== Tetrapyrrole methylase family protein/MazG family (BT_4350), Bacteroides thetaiotaomicron ==

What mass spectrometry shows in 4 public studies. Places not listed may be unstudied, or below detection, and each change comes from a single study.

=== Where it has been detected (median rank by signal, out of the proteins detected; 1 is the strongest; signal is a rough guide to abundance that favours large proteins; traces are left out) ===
  cultured cells (Bacteroides thetaiotaomicron with Agathobacter rectalis)	no. 610 of 2000 (1 study)
  cultured cells	no. 810 of 1900 (4 studies, 500 to 1200)

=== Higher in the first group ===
  Bacteroides thetaiotaomicron VPI-5482 cultures in minimal medium | egg-white protein vs glucose as sole carbon source | 1.8-fold (n=3)
  Bacteroides thetaiotaomicron VPI-5482 cultures in minimal medium | mucin vs glucose as sole carbon source | 2.2-fold (n=3)
  Bacteroides thetaiotaomicron VPI-5482 cultures in minimal medium | soy protein vs glucose as sole carbon source | 2-fold (n=3)

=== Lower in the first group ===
  whole cells of Bacteroides thetaiotaomicron VPI-5482 | rokA (glucokinase) deletion vs wild type | 1.5-fold (n=5)
  whole cells of Bacteroides thetaiotaomicron VPI-5482 | rokA deletion in ppGpp0 background vs ppGpp0 alone | 1.5-fold (n=6)